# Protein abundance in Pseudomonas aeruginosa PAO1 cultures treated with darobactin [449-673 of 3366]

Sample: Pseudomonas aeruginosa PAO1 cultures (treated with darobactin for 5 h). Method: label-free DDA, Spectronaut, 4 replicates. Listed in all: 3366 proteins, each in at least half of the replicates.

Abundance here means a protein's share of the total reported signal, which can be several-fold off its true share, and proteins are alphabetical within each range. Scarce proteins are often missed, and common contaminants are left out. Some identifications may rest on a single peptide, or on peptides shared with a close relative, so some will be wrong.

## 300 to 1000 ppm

| gene | accession | description |
| --- | --- | --- |
| acnA | Q9I3F5 | Aconitate hydratase A |
| adhC | Q9HY01 | S-(hydroxymethyl)glutathione dehydrogenase |
| argS | Q9HUC8 | Arginine--tRNA ligase |
| atuD | Q9HZV8 | Citronellyl-CoA dehydrogenase involved in catabolism of citronellol |
| cheB1 | O87125 | Protein-glutamate methylesterase/protein-glutamine glutaminase 1 |
| fadD1 | Q9HYU4 | Long-chain-fatty-acid--CoA ligase |
| gap | P27726 | Glyceraldehyde-3-phosphate dehydrogenase |
| glcB | Q9I636 | Malate synthase G |
| glmS | Q9HT25 | Glutamine--fructose-6-phosphate aminotransferase [isomerizing] |
| gltX | Q9XCL6 | Glutamate--tRNA ligase |
| glyA2 | Q9I138 | Serine hydroxymethyltransferase 2 |
| glyS | Q9I7B8 | Glycine--tRNA ligase beta subunit |
| hisF1 | Q9HU44 | Imidazole glycerol phosphate synthase subunit hisF1 |
| hisZ | Q9HUM5 | ATP phosphoribosyltransferase regulatory subunit |
| hom | P29365 | Homoserine dehydrogenase |
| ilvD | Q9I6E0 | Dihydroxy-acid dehydratase |
| imm2 | Q06579 | Pyocin-S2 immunity protein |
| iscS | Q9HXI8 | Cysteine desulfurase IscS |
| katB | Q59635 | Catalase |
| liuB | Q9I297 | Methylcrotonyl-CoA carboxylase, beta-subunit |
| lldD | Q9HV37 | L-lactate dehydrogenase |
| murC | Q9HW02 | UDP-N-acetylmuramate--L-alanine ligase |
| nadE | Q9HUP3 | NH(3)-dependent NAD(+) synthetase |
| nuoF | Q9I0J7 | NADH-quinone oxidoreductase subunit F |
| nuoG | Q9I0J6 | NADH-quinone oxidoreductase subunit G |
| PA0506 | Q9I612 | Probable acyl-CoA dehydrogenase |
| PA0937 | Q9I521 | DUF2058 domain-containing protein |
| PA1833 | Q9I2R2 | Probable oxidoreductase |
| PA2554 | Q9I0T0 | Probable short-chain dehydrogenase |
| PA2582 | Q9I0Q4 | ProQ/FinO domain-containing protein |
| PA2634 | Q9I0K4 | Isocitrate lyase |
| PA2815 | Q9I028 | Acyl-coenzyme A dehydrogenase |
| PA3189 | Q9HZ49 | Probable permease of ABC sugar transporter |
| PA3286 | Q9HYV7 | Beta-ketodecanoyl-[acyl-carrier-protein] synthase |
| PA3567 | Q9HY50 | Zinc-type alcohol dehydrogenase-like protein |
| PA4079 | Q9HWU9 | Probable dehydrogenase |
| PA4336 | Q9HW65 | DJ-1/PfpI domain-containing protein |
| PA4576 | Q9HVK8 | endopeptidase La |
| PA4642 | Q9HVF0 | Aminopeptidase |
| PA4701 | Q9HV96 | Aminoglycoside phosphotransferase domain-containing protein |
| PA4974 | Q9HUJ1 | Probable outer membrane protein |
| PA5037 | Q9HUD4 | SPOR domain-containing protein |
| PA5146 | Q9HU38 | AsmA domain-containing protein |
| PA5257 | Q9HTT8 | HemY N-terminal domain-containing protein |
| PA5435 | Q9HTD1 | Probable transcarboxylase subunit |
| pcpS | Q9I4H2 | Enterobactin synthase component D |
| phzG1 | G3XCV4 | Probable pyridoxamine 5'-phosphate oxidase |
| pqsA | Q9I4X3 | Anthranilate--CoA ligase |
| prc | Q9HYY3 | Periplasmic tail-specific protease |
| proB | Q9HVL9 | Glutamate 5-kinase |
| proC | P22008 | Pyrroline-5-carboxylate reductase |
| purB | Q9I0K9 | Adenylosuccinate lyase |
| pvdL | Q9I157 | PvdL |
| pxpA2 | Q9I203 | 5-oxoprolinase subunit A 2 |
| pyrC' | Q51551 | Dihydroorotase-like protein |
| rhlE | Q9I689 | ATP-dependent RNA helicase RhlE |
| rimO | Q9I541 | Ribosomal protein uS12 methylthiotransferase RimO |
| rmlD | Q9HU23 | dTDP-4-dehydrorhamnose reductase |
| rnr | Q9HUM7 | Ribonuclease R |
| spuC | Q9I6J2 | Putrescine--pyruvate aminotransferase |
| sseA | Q9I452 | Probable 3-mercaptopyruvate sulfurtransferase |
| surA | Q9I5U3 | Chaperone SurA |
| thiG | Q9I6B4 | Thiazole synthase |
| tolB | P50601 | Tol-Pal system protein TolB |
| topA | Q9HZJ5 | DNA topoisomerase 1 |
| trpF | Q59649 | N-(5'-phosphoribosyl)anthranilate isomerase |
| tyrS2 | Q9I5Q3 | Tyrosine--tRNA ligase 2 |
| upp | Q9HVE6 | Uracil phosphoribosyltransferase |

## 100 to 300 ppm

| gene | accession | protein |
| --- | --- | --- |
| ackA | Q9I5A4 | Acetate kinase |
| adhA | Q9HTD9 | alcohol dehydrogenase |
| aer | Q9I3F6 | Methyl-accepting chemotaxis protein Aer |
| alaS | Q9I553 | Alanine--tRNA ligase |
| alkT | Q9HTK9 | Rubredoxin-NAD(+) reductase |
| aotJ | G3XD47 | L-arginine-binding protein |
| aotP | O30506 | Arginine/ornithine transport ATP-binding protein AotP |
| apt | Q04633 | Adenine phosphoribosyltransferase |
| argH | P50987 | Argininosuccinate lyase |
| aroC | Q9I344 | Chorismate synthase |
| astA | P80357 | Arginine N-succinyltransferase subunit alpha |
| atpE | Q9HT15 | ATP synthase subunit c |
| betA | Q9HTJ2 | Oxygen-dependent choline dehydrogenase |
| bfrB | Q9HY79 | Bacterioferritin BfrB |
| cbpD | Q9I589 | Chitin-binding protein CbpD |
| cmk | Q9HZ70 | Cytidylate kinase |
| crc | G3XDB0 | Catabolite repression control protein |
| cspD | Q9I0L6 | Cold shock-like protein CspD |
| ctpM | Q9I0I6 | Methyl-accepting chemotaxis protein CtpM |
| cycH | Q9I3M9 | Cytochrome c-type biogenesis protein CycH |
| cysB | G3XCU6 | Transcriptional regulator CysB |
| cysK | Q9I0D3 | Cysteine synthase |
| dcd | Q9HYC9 | dCTP deaminase |
| deaD | Q9I003 | ATP-dependent RNA helicase DeaD |
| der | Q9HXJ8 | GTPase Der |
| fadA | Q9HZJ3 | 3-ketoacyl-CoA thiolase |
| ffh | Q9HXP8 | Signal recognition particle protein |
| fleQ | G3XCV0 | Transcriptional regulator FleQ |
| folD | Q9I2U6 | Bifunctional protein FolD |
| fur | Q03456 | Ferric uptake regulation protein |
| gcdH | Q9I671 | glutaryl-CoA dehydrogenase (ETF) |
| glmM | Q9HV50 | Phosphoglucosamine mutase |
| glpK2 | Q51390 | Glycerol kinase 2 |
| grpE | Q9HV42 | Protein GrpE |
| hcnB | Q9I1S2 | Hydrogen cyanide synthase subunit HcnB |
| hisA | Q9HU43 | 1-(5-phosphoribosyl)-5-[(5-phosphoribosylamino)methylideneamino] imidazole-4-carboxamide isomerase |
| hisC2 | Q9HZ68 | Histidinol-phosphate aminotransferase 2 |
| hisF2 | P72139 | Putative imidazole glycerol phosphate synthase subunit hisF2 |
| hisS | Q9HXJ5 | Histidine--tRNA ligase |
| hldE | Q9HUG9 | Bifunctional protein HldE |
| hscA | Q51382 | Chaperone protein HscA homolog |
| ispG | Q9HXJ4 | 4-hydroxy-3-methylbut-2-en-1-yl diphosphate synthase (flavodoxin) |
| lepB | Q9I5G7 | Signal peptidase I |
| liuC | Q9I298 | 3-methylglutaconyl-CoA hydratase |
| lpxA | Q9X6P4 | Acyl-[acyl-carrier-protein]--UDP-N-acetylglucosamine O-acyltransferase |
| ltaE | Q9HTF1 | Low specificity L-threonine aldolase |
| lysA | P19572 | Diaminopimelate decarboxylase |
| maeA | Q9HYD5 | NAD-dependent malic enzyme |
| mcpB | Q9I6V6 | Methyl-accepting chemotaxis protein McpB |
| metZ | P55218 | O-succinylhomoserine sulfhydrylase |
| msrA | Q9HUF1 | Peptide methionine sulfoxide reductase MsrA |
| murD | Q9HVZ9 | UDP-N-acetylmuramoylalanine--D-glutamate ligase |
| murF | Q9HVZ7 | UDP-N-acetylmuramoyl-tripeptide--D-alanyl-D-alanine ligase |
| nagZ | Q9HZK0 | Beta-hexosaminidase |
| obg | Q9HVL8 | GTPase Obg |
| opgH | Q9HUA6 | Glucans biosynthesis glucosyltransferase H |
| PA0020 | Q9I7A7 | LysM domain-containing protein |
| PA0045 | Q9I787 | Curli production assembly/transport component CsgG |
| PA0089 | Q9I743 | Type VI secretion system baseplate subunit TssG |
| PA0128 | Q9I704 | Alkylphosphonate utilization protein |
| PA0421 | Q9I692 | Tryptophan 2-monooxygenase |
| PA0459 | Q9I659 | Probable ClpA/B protease ATP binding subunit |
| PA0660 | Q9I5R1 | Nitronate monooxygenase domain-containing protein |
| PA0744 | Q9I5I5 | 3-hydroxyisobutyryl-CoA hydrolase |
| PA0746 | Q9I5I3 | Probable acyl-CoA dehydrogenase |
| PA0856 | Q9I585 | DUF2059 domain-containing protein |
| PA0938 | Q9I520 | Chain-length determining protein |
| PA1127 | Q9I4K8 | Probable oxidoreductase |
| PA1342 | Q9I402 | L-glutamate/L-aspartate-binding protein |
| PA1344 | Q9I400 | Probable short-chain dehydrogenase |
| PA1372 | Q9I3X2 | UvrD-like helicase C-terminal domain-containing protein |
| PA1458 | G3XCT6 | Chemotaxis protein CheA |
| PA1658 | Q9I367 | Type VI secretion system contractile sheath large subunit |
| PA1689 | Q9I338 | Sulfatase N-terminal domain-containing protein |
| PA1742 | Q9I2Z5 | Probable amidotransferase |
| PA1750 | Q9I2Y7 | Phospho-2-dehydro-3-deoxyheptonate aldolase |
| PA1772 | Q9I2W7 | Putative 4-hydroxy-4-methyl-2-oxoglutarate aldolase |
| PA1837 | Q9I2Q8 | DUF934 domain-containing protein |
| PA2069 | Q9I246 | Probable carbamoyl transferase |
| PA2116 | Q9I1Z9 | Putative hydro-lyase PA2116 |
| PA2204 | Q9I1R3 | Probable binding protein component of ABC transporter |
| PA2252 | Q9I1L7 | Probable AGCS sodium/alanine/glycine symporter |
| PA2393 | Q9I187 | Probable dipeptidase |
| PA2552 | Q9I0T2 | Probable acyl-CoA dehydrogenase |
| PA2735 | Q9I0A7 | site-specific DNA-methyltransferase (adenine-specific) |
| PA2823 | Q9I020 | Uncharacterized protein |
| PA2959 | Q9HZN9 | Uncharacterized protein |
| PA3022 | Q9HZI4 | MOSC domain-containing protein |
| PA3080 | Q9HZC8 | Photosynthesis system II assembly factor Ycf48/Hcf136-like domain-containing protein |
| PA3190 | Q9HZ48 | Probable binding protein component of ABC sugar transporter |
| PA3208 | Q9HZ32 | Putative NAD(P)H nitroreductase |
| PA3327 | Q9HYR8 | Probable non-ribosomal peptide synthetase |
| PA3329 | Q9HYR6 | Phthiocerol/phthiodiolone dimycocerosyl transferase |
| PA3332 | Q9HYR3 | Uncharacterized PhzA/B-like protein PA3332 |
| PA3723 | Q9HXR8 | Probable FMN oxidoreductase |
| PA3804 | Q9HXJ3 | HTH cro/C1-type domain-containing protein |
| PA3819 | Q9HXI3 | Glycine zipper 2TM domain-containing protein |
| PA3919 | Q9HX94 | PIN domain-containing protein |
| PA4130 | Q9HWQ1 | Probable sulfite or nitrite reductase |
| PA4154 | Q9HWM7 | SH3b domain-containing protein |
| PA4308 | Q9HW92 | AAA+ ATPase domain-containing protein |
| PA4394 | Q9HW12 | Small-conductance mechanosensitive channel |
| PA4395 | Q9HW11 | Cyclic di-GMP-binding protein PA4395 |
| PA4400 | Q9HW06 | 8-oxo-dGTP diphosphatase |
| PA4461 | Q9HVV6 | Lipopolysaccharide export system ATP-binding protein LptB |
| PA4491 | Q9HVT0 | DUF2138 domain-containing protein |
| PA4645 | Q9HVE7 | Probable purine/pyrimidine phosphoribosyl transferase |
| PA4686 | Q9HVA9 | Chromosome partitioning protein ParA |
| PA4739 | Q9HV60 | BON domain-containing protein |
| PA4753 | P95453 | Probable RNA-binding protein PA4753 |
| PA4918 | Q9HUP5 | nicotinamidase |
| PA4961 | Q9HUK4 | Histidine kinase |
| PA4972 | Q9HUJ3 | DUF3298 domain-containing protein |
| PA5108 | Q9HU75 | Outer membrane protein assembly factor BamE domain-containing protein |
| PA5130 | Q9HU54 | Rhodanese domain-containing protein |
| PA5232 | Q9HTV8 | Membrane fusion protein biotin-lipoyl like domain-containing protein |
| PA5414 | Q9HTF0 | Secreted protein |
| PA5441 | Q9HTC5 | Outer membrane assembly lipoprotein YfiO |
| PA5507 | Q9HT66 | Isochorismatase-like domain-containing protein |
| PA5521 | Q9HT52 | Probable short-chain dehydrogenase |
| panB2 | Q9HV70 | 3-methyl-2-oxobutanoate hydroxymethyltransferase 2 |
| parC | Q9HUK1 | DNA topoisomerase 4 subunit A |
| pgi | Q9HV67 | Glucose-6-phosphate isomerase |
| pheS | Q9I0A3 | Phenylalanine--tRNA ligase alpha subunit |
| pheT | Q9I0A4 | Phenylalanine--tRNA ligase beta subunit |
| phhA | P43334 | Phenylalanine-4-hydroxylase |
| pilN | G3XD30 | Type IV pilus inner membrane component PilN |
| pilO | G3XD51 | Type IV pilus inner membrane component PilO |
| ppk2 | Q9I6Z1 | GDP-polyphosphate phosphotransferase |
| prpB | Q9I5E2 | 2-methylisocitrate lyase |
| pslB | Q9I1N7 | mannose-1-phosphate guanylyltransferase |
| pslE | Q9I1N4 | PslE |
| purE | P72157 | N5-carboxyaminoimidazole ribonucleotide mutase |
| purF | Q51342 | Amidophosphoribosyltransferase |
| pvdF | Q9I184 | phosphoribosylglycinamide formyltransferase 1 |
| pvdH | Q9I168 | L-2,4-diaminobutyrate:2-ketoglutarate 4-aminotransferase, PvdH |
| pyrC | P72170 | Dihydroorotase |
| pyrH | O82852 | Uridylate kinase |
| pyrR | Q9X6W6 | Bifunctional protein PyrR |
| rapA | Q9HYT6 | RNA polymerase-associated protein RapA |
| rbfA | Q9HV56 | Ribosome-binding factor A |
| rhdA | Q9HUK9 | Thiosulfate sulfurtransferase |
| rhlR | P54292 | HTH-type quorum-sensing regulator RhlR |
| rnk | Q9HTS6 | Nucleoside diphosphate kinase regulator |
| sdhC | Q9I3D7 | Succinate dehydrogenase cytochrome b556 subunit |
| secG | Q9HV52 | Protein-export membrane protein SecG |
| selD | Q9I383 | Selenide, water dikinase |
| serS | Q9I0M6 | Serine--tRNA ligase |
| spuD | Q9I6J1 | Putrescine-binding periplasmic protein SpuD |
| spuI | Q9I6J5 | Probable glutamine synthetase |
| trpC | P20577 | Indole-3-glycerol phosphate synthase |
| tssK1 | Q9I753 | Type VI secretion system baseplate component TssK1 |
| ubiG | Q9HZ63 | Ubiquinone biosynthesis O-methyltransferase |
| vfr | P55222 | cAMP-activated global transcriptional regulator Vfr |
| wbpD | G3XD01 | UDP-2-acetamido-3-amino-2,3-dideoxy-D-glucuronate N-acetyltransferase |
| wbpI | G3XD61 | UDP-2,3-diacetamido-2,3-dideoxy-D-glucuronate 2-epimerase |
| yfiB | Q9I4L6 | Outer-membrane lipoprotein YfiB |